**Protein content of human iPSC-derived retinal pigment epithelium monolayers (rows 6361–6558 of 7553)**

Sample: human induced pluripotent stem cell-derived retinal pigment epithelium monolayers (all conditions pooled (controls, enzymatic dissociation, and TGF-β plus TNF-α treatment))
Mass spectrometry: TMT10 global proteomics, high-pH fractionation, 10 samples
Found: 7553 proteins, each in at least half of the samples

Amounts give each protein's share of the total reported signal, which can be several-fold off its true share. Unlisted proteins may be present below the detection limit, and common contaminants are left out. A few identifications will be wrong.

Cysteine-rich protein 2-binding protein (KAT14) [Q9H8E8]: 8.2 ppm; Tsukushi (TSKU) [Q8WUA8]: 8.2 ppm; Apoptotic protease-activating factor 1 (APAF1) [O14727]: 8.1 ppm; Choline/ethanolamine transporter FLVCR2 (FLVCR2) [Q9UPI3]: 8.1 ppm; Protein lin-37 homolog (LIN37) [Q96GY3]: 8.1 ppm; Oxysterol-binding protein-related protein 5 (OSBPL5) [Q9H0X9]: 8.1 ppm; CUE domain-containing protein 1 (CUEDC1) [Q9NWM3]: 8.1 ppm; Alpha-tubulin N-acetyltransferase 1 (ATAT1) [Q5SQI0]: 8.1 ppm; Torsin-1B (TOR1B) [O14657]: 8.1 ppm; Homeobox protein PKNOX1 (PKNOX1/PKNOX2) [P55347]: 8.1 ppm; SH3 domain-binding glutamic acid-rich-like protein 2 (SH3BGRL2) [Q9UJC5]: 8.1 ppm; DNA-directed RNA polymerases I, II, and III subunit RPABC5 (POLR2L) [P62875]: 8.1 ppm; GDP-D-glucose phosphorylase 1 (GDPGP1) [Q6ZNW5]: 8.1 ppm; E3 SUMO-protein ligase PIAS2 (PIAS2) [O75928]: 8.1 ppm; IQ motif and SEC7 domain-containing protein 3 (IQSEC3) [Q9UPP2]: 8.1 ppm; Cyclin-dependent kinase 14 (CDK14) [O94921]: 8.1 ppm; U3 small nucleolar RNA-associated protein 18 homolog (UTP18) [Q9Y5J1]: 8.1 ppm.
Cytochrome c oxidase assembly protein COX20, mitochondrial (COX20) [Q5RI15]: 8.1 ppm; Adenylate cyclase type 9 (ADCY9) [O60503]: 8.1 ppm; Programmed cell death protein 7 (PDCD7) [Q8N8D1]: 8.1 ppm; RING finger and SPRY domain-containing protein 1 (RSPRY1) [Q96DX4]: 8 ppm; Cullin-9 (CUL9) [Q8IWT3]: 8 ppm; Zinc finger protein 521 (ZNF521) [Q96K83]: 8 ppm; Vesicle-associated membrane protein 4 (VAMP4) [O75379]: 8 ppm; Sorting nexin-29 (SNX29/SNX29P2) [Q8TEQ0]: 8 ppm; U4/U6.U5 small nuclear ribonucleoprotein 27 kDa protein (SNRNP27) [Q8WVK2]: 8 ppm; Protein kish-A (TMEM167A) [Q8TBQ9]: 8 ppm; BEN domain-containing protein 3 (BEND3) [Q5T5X7]: 8 ppm; Succinyl-CoA:glutarate CoA-transferase (SUGCT) [Q9HAC7]: 8 ppm; Polypeptide N-acetylgalactosaminyltransferase 14 (GALNT14) [Q96FL9]: 8 ppm; Protein ILRUN (ILRUN) [Q9H6K1]: 8 ppm; Heat shock 70 kDa protein 12A (HSPA12A) [O43301]: 8 ppm; Protein-serine O-palmitoleoyltransferase porcupine (PORCN) [Q9H237]: 8 ppm; Mitogen-activated protein kinase kinase kinase kinase 2 (MAP4K2) [Q12851]: 8 ppm.
Nucleolar protein 9 (NOP9) [Q86U38]: 7.9 ppm; Zinc finger protein 773 (ZNF773) [Q6PK81]: 7.9 ppm; Uncharacterized protein KIAA0513 (KIAA0513) [O60268]: 7.9 ppm; UPF0449 protein C19orf25 (C19orf25) [Q9UFG5]: 7.9 ppm; Lethal(3)malignant brain tumor-like protein 2 (L3MBTL2) [Q969R5]: 7.9 ppm; Nucleolar protein 10 (NOL10) [Q9BSC4]: 7.9 ppm; Receptor tyrosine-protein kinase erbB-4 (ERBB4) [Q15303]: 7.9 ppm; Nuclease EXOG, mitochondrial (EXOG) [Q9Y2C4]: 7.9 ppm; Kelch domain-containing protein 8B (KLHDC8B) [Q8IXV7]: 7.9 ppm; Cytochrome c oxidase assembly protein COX19 (COX19) [Q49B96]: 7.9 ppm; Kelch-like protein 7 (KLHL7) [Q8IXQ5]: 7.9 ppm; Ribosomal protein S6 kinase alpha-4 (RPS6KA4) [O75676]: 7.9 ppm; Protein zer-1 homolog (ZER1) [Q7Z7L7]: 7.9 ppm; Membrane protein FAM174B (FAM174B) [Q3ZCQ3]: 7.9 ppm; Elongator complex protein 4 (ELP4) [Q96EB1]: 7.9 ppm; Protein FAM221A (FAM221A) [A4D161]: 7.9 ppm; Coiled-coil domain-containing protein 80 (CCDC80) [Q76M96]: 7.8 ppm.
DDB1- and CUL4-associated factor 16 (DCAF16) [Q9NXF7]: 7.8 ppm; Tetraspanin-4 (TSPAN4) [O14817]: 7.8 ppm; F-box only protein 21 (FBXO21) [O94952]: 7.8 ppm; Uridine-cytidine kinase 2 (UCK2) [Q9BZX2]: 7.8 ppm; BTB/POZ domain-containing protein KCTD7 (KCTD7) [Q96MP8]: 7.8 ppm; Glycosylated lysosomal membrane protein (GLMP) [Q8WWB7]: 7.8 ppm; Vacuolar protein sorting-associated protein 72 homolog (VPS72) [Q15906]: 7.8 ppm; Phospholipid phosphatase 3 (PLPP3) [O14495]: 7.8 ppm; Lysophospholipase D GDPD1 (GDPD1) [Q8N9F7]: 7.8 ppm; M-phase phosphoprotein 6 (MPHOSPH6) [Q99547]: 7.8 ppm; GTPase KRas (KRAS) [P01116]: 7.8 ppm; Selenoprotein N (SELENON) [Q9NZV5]: 7.8 ppm; Transmembrane protein 223 (TMEM223) [A0PJW6]: 7.8 ppm; Spastin (SPAST) [Q9UBP0]: 7.8 ppm; Cocaine esterase (CES2) [O00748]: 7.8 ppm; Testican-1 (SPOCK1) [Q08629]: 7.8 ppm; Actin-binding protein WASF1 (WASF1) [Q92558]: 7.7 ppm.
Rap guanine nucleotide exchange factor 2 (RAPGEF2) [Q9Y4G8]: 7.7 ppm; Probable ribonuclease ZC3H12C (ZC3H12C) [Q9C0D7]: 7.7 ppm; Tax1-binding protein 3 (TAX1BP3) [O14907]: 7.7 ppm; Mitogen-activated protein kinase kinase kinase 3 (MAP3K3) [Q99759]: 7.7 ppm; Transmembrane protein 19 (TMEM19) [Q96HH6]: 7.6 ppm; Male-enhanced antigen 1 (MEA1) [Q16626]: 7.6 ppm; Centrosomal protein of 41 kDa (CEP41) [Q9BYV8]: 7.6 ppm; Protocadherin beta-2 (PCDHB2/PCDHB3) [Q9Y5E7]: 7.6 ppm; PX domain-containing protein kinase-like protein (PXK) [Q7Z7A4]: 7.6 ppm; Paired amphipathic helix protein Sin3b (SIN3B) [O75182]: 7.6 ppm; Pleckstrin homology domain-containing family F member 2 (PLEKHF2) [Q9H8W4]: 7.6 ppm; Growth arrest-specific protein 6 (GAS6) [Q14393]: 7.6 ppm; Serine/threonine-protein phosphatase PP1-gamma catalytic subunit (PPP1CC) [P36873]: 7.6 ppm; Connector enhancer of kinase suppressor of ras 3 (CNKSR3) [Q6P9H4]: 7.6 ppm; Homeodomain-interacting protein kinase 2 (HIPK2) [Q9H2X6]: 7.6 ppm; Protein WWC3 (WWC3) [Q9ULE0]: 7.6 ppm; Engulfment and cell motility protein 1 (ELMO1) [Q92556]: 7.6 ppm.
E3 ubiquitin-protein ligase HERC2 (HERC2) [O95714]: 7.6 ppm; Metallo-beta-lactamase domain-containing protein 1 (MBLAC1) [A4D2B0]: 7.5 ppm; Metalloendopeptidase OMA1, mitochondrial (OMA1) [Q96E52]: 7.5 ppm; Integrator complex subunit 2 (INTS2) [Q9H0H0]: 7.5 ppm; Calcium-binding and coiled-coil domain-containing protein 1 (CALCOCO1) [Q9P1Z2]: 7.5 ppm; Discoidin domain-containing receptor 2 (DDR2) [Q16832]: 7.5 ppm; Calcium release-activated calcium channel protein 1 (ORAI1) [Q96D31]: 7.5 ppm; Peroxisomal membrane protein 2 (PXMP2) [Q9NR77]: 7.5 ppm; Inactive ubiquitin thioesterase OTULINL (OTULINL) [Q9NUU6]: 7.5 ppm; Nucleolus and neural progenitor protein (NEPRO) [Q6NW34]: 7.5 ppm; Lysine-specific demethylase 4A (KDM4A) [O75164]: 7.5 ppm; Cyclin-dependent kinase inhibitor 2A (CDKN2A) [P42771]: 7.5 ppm; NEDD4-like E3 ubiquitin-protein ligase WWP2 (WWP2) [O00308]: 7.5 ppm; Protein mono-ADP-ribosyltransferase PARP12 (PARP12) [Q9H0J9]: 7.5 ppm; Kinetochore-associated protein DSN1 homolog (DSN1) [Q9H410]: 7.5 ppm; DNA-directed RNA polymerase III subunit RPC2 (POLR3B) [Q9NW08]: 7.4 ppm; Uncharacterized protein C11orf98 (C11orf98) [E9PRG8]: 7.4 ppm.
Integral membrane protein 2C (ITM2C) [Q9NQX7]: 7.4 ppm; Protein phosphatase 1 regulatory subunit 1B (PPP1R1B) [Q9UD71]: 7.4 ppm; Probable thioesterase PNKD (PNKD) [Q8N490]: 7.4 ppm; Protein SSXT (SS18) [Q15532]: 7.4 ppm; Protein-lysine 6-oxidase (LOX) [P28300]: 7.4 ppm; Bcl-2-like protein 12 (BCL2L12) [Q9HB09]: 7.4 ppm; Guided entry of tail-anchored proteins factor 1 (GET1) [O00258]: 7.4 ppm; Ubiquitin-related modifier 1 (URM1) [Q9BTM9]: 7.4 ppm; Maturin (MTURN) [Q8N3F0]: 7.4 ppm; KN motif and ankyrin repeat domain-containing protein 4 (KANK4) [Q5T7N3]: 7.4 ppm; ELL-associated factor 1 (EAF1) [Q96JC9]: 7.4 ppm; Uncharacterized protein C1orf122 (C1orf122) [Q6ZSJ8]: 7.4 ppm; ADP-ribose glycohydrolase OARD1 (OARD1) [Q9Y530]: 7.4 ppm; cAMP-dependent protein kinase type I-beta regulatory subunit (PRKAR1B) [P31321]: 7.3 ppm; Protein CUSTOS (CUSTOS) [Q96C57]: 7.3 ppm; Multivesicular body subunit 12B (MVB12B) [Q9H7P6]: 7.3 ppm; ATF7-NPFF readthrough (ATF7-NPFF) [K7ELQ4]: 7.3 ppm.
Autophagy-related protein 13 (ATG13) [O75143]: 7.3 ppm; Ribonuclease H2 subunit C (RNASEH2C) [Q8TDP1]: 7.3 ppm; Katanin-interacting protein (KATNIP) [O60303]: 7.3 ppm; F-box/LRR-repeat protein 19 (FBXL19) [Q6PCT2]: 7.3 ppm; Teneurin-3 (TENM3) [Q9P273]: 7.3 ppm; E3 ubiquitin-protein ligase RNF220 (RNF220) [Q5VTB9]: 7.3 ppm; Thymidylate synthase (TYMS) [P04818]: 7.3 ppm; MAPK regulated corepressor interacting protein 2 (MCRIP2) [Q9BUT9]: 7.3 ppm; Claudin domain-containing protein 1 (CLDND1) [Q9NY35]: 7.3 ppm; Transmembrane protein 120A (TMEM120A) [Q9BXJ8]: 7.3 ppm; Inosine-5'-monophosphate dehydrogenase 1 (IMPDH1) [P20839]: 7.3 ppm; F-box/SPRY domain-containing protein 1 (FBXO45) [P0C2W1]: 7.3 ppm; 5-aminolevulinate synthase, non-specific, mitochondrial (ALAS1) [P13196]: 7.3 ppm; Myosin-binding protein C, slow-type (MYBPC1) [Q00872]: 7.2 ppm; Protein furry homolog (FRY) [Q5TBA9]: 7.2 ppm; Calcium channel flower homolog (CACFD1) [Q9UGQ2]: 7.2 ppm; Mpv17-like protein 2 (MPV17L2) [Q567V2]: 7.2 ppm.
Mitogen-activated protein kinase-binding protein 1 (MAPKBP1) [O60336]: 7.2 ppm; Arf-GAP domain and FG repeat-containing protein 2 (AGFG2) [O95081]: 7.2 ppm; BTB/POZ domain-containing protein KCTD2 (KCTD2) [Q14681]: 7.2 ppm; 18S rRNA (guanine-N(7))-methyltransferase (BUD23) [O43709]: 7.2 ppm; Monocarboxylate transporter 3 (SLC16A8) [O95907]: 7.2 ppm; Peptide deformylase, mitochondrial (PDF) [Q9HBH1]: 7.2 ppm; Pleckstrin homology domain-containing family M member 1 (PLEKHM1) [Q9Y4G2]: 7.2 ppm; Exosome complex component CSL4 (EXOSC1) [Q9Y3B2]: 7.2 ppm; Uncharacterized protein KIAA2013 (KIAA2013) [Q8IYS2]: 7.2 ppm; Charged multivesicular body protein 3 (CHMP3) [Q9Y3E7]: 7.2 ppm; Cytochrome c oxidase assembly protein COX18, mitochondrial (COX18) [Q8N8Q8]: 7.2 ppm; Protocadherin gamma-C3 (PCDHGC3) [Q9UN70]: 7.2 ppm; Multiple epidermal growth factor-like domains protein 8 (MEGF8) [Q7Z7M0]: 7.1 ppm; Myc proto-oncogene protein (MYC/MYCN) [P01106]: 7.1 ppm; Ras-related protein Rab-3D (RAB3D) [O95716]: 7.1 ppm; Proteasome assembly chaperone 1 (PSMG1) [O95456]: 7.1 ppm; Phospholipid-transporting ATPase ABCA3 (ABCA3) [Q99758]: 7.1 ppm.
IQ calmodulin-binding motif-containing protein 1 (IQCB1) [Q15051]: 7.1 ppm; Condensin complex subunit 1 (NCAPD2) [Q15021]: 7.1 ppm; Serine/threonine-protein kinase RIO1 (RIOK1) [Q9BRS2]: 7.1 ppm; Induced myeloid leukemia cell differentiation protein Mcl-1 (MCL1) [Q07820]: 7.1 ppm; Ubiquitin carboxyl-terminal hydrolase CYLD (CYLD) [Q9NQC7]: 7.1 ppm; Ubiquitin carboxyl-terminal hydrolase 53 (USP53) [Q70EK8]: 7.1 ppm; Tetratricopeptide repeat protein 9A (TTC9) [Q92623]: 7.1 ppm; 3',5'-cyclic-AMP phosphodiesterase 4B (PDE4B) [Q07343]: 7.1 ppm; Structural maintenance of chromosomes protein 6 (SMC6) [Q96SB8]: 7.1 ppm; AN1-type zinc finger protein 1 (ZFAND1) [Q8TCF1]: 7.1 ppm; F-box/LRR-repeat protein 12 (FBXL12) [Q9NXK8]: 7.1 ppm; Phospholipid-transporting ATPase IF (ATP11B) [Q9Y2G3]: 7.1 ppm; Probable ATP-dependent RNA helicase DHX37 (DHX37) [Q8IY37]: 7 ppm; Leucine-rich repeat-containing protein 14 (LRRC14) [Q15048]: 7 ppm; Mitochondrial import inner membrane translocase subunit Tim29 (TIMM29) [Q9BSF4]: 7 ppm; Glutamine and serine-rich protein 1 (QSER1) [Q2KHR3]: 7 ppm; Low-density lipoprotein receptor (LDLR) [P01130]: 7 ppm.
Ufm1-specific protease 1 (UFSP1) [Q6NVU6]: 7 ppm; Ribonuclease P protein subunit p25 (RPP25) [Q9BUL9]: 7 ppm; G patch domain-containing protein 4 (GPATCH4) [Q5T3I0]: 7 ppm; Peptide chain release factor 1-like, mitochondrial (MTRF1L) [Q9UGC7]: 7 ppm; Zinc finger imprinted 2 (ZIM2) [Q9NZV7]: 7 ppm; SUN domain-containing ossification factor (SUCO) [Q9UBS9]: 7 ppm; Pre-B-cell leukemia transcription factor 3 (PBX3) [P40426]: 7 ppm; Coiled-coil domain-containing protein 82 (CCDC82) [Q8N4S0]: 6.9 ppm; DNA polymerase alpha catalytic subunit (POLA1) [P09884]: 6.9 ppm; Suppressor of fused homolog (SUFU) [Q9UMX1]: 6.9 ppm; TELO2-interacting protein 2 (TTI2) [Q6NXR4]: 6.9 ppm; JmjC domain-containing protein 8 (JMJD8) [Q96S16]: 6.9 ppm; mRNA-capping enzyme (RNGTT) [O60942]: 6.9 ppm; 60S ribosome subunit biogenesis protein NIP7 homolog (NIP7) [Q9Y221]: 6.9 ppm; HAUS augmin-like complex subunit 3 (HAUS3) [Q68CZ6]: 6.9 ppm; D-glucuronyl C5-epimerase (GLCE) [O94923]: 6.9 ppm; Insulin-like growth factor 1 receptor (IGF1R) [P08069]: 6.9 ppm.
Cap-specific mRNA (nucleoside-2'-O-)-methyltransferase 2 (CMTR2) [Q8IYT2]: 6.9 ppm; Protein PRR14L (PRR14L) [Q5THK1]: 6.9 ppm; Lysosomal dipeptide transporter MFSD1 (MFSD1) [Q9H3U5]: 6.9 ppm; Terminal nucleotidyltransferase 4B (TENT4B) [Q8NDF8]: 6.9 ppm; Tumor necrosis factor alpha-induced protein 3 (TNFAIP3) [P21580]: 6.9 ppm; Ephrin type-B receptor 3 (EPHB3) [P54753]: 6.9 ppm; Myeloid differentiation primary response protein MyD88 (MYD88) [Q99836]: 6.9 ppm; Caspase recruitment domain-containing protein 19 (CARD19) [Q96LW7]: 6.8 ppm; Cyclin-T2 (CCNT2) [O60583]: 6.8 ppm; Carbonic anhydrase 13 (CA13) [Q8N1Q1]: 6.8 ppm; UPF0688 protein C1orf174 (C1orf174) [Q8IYL3]: 6.8 ppm.